== Sus scrofa Tyrosine-protein kinase receptor TYRO3 (TYRO3) [A0A4X1UYK4] ==

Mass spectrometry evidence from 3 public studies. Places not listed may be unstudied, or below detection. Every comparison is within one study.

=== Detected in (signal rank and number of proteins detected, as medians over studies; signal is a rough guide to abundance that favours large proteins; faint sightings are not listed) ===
• anterior pituitary cells  no. 3500 of 6400 (1 study)
• pancreas  no. 4500 of 6900 (1 study)
• pancreatic ductal organoids  no. 5300 of 8300 (1 study)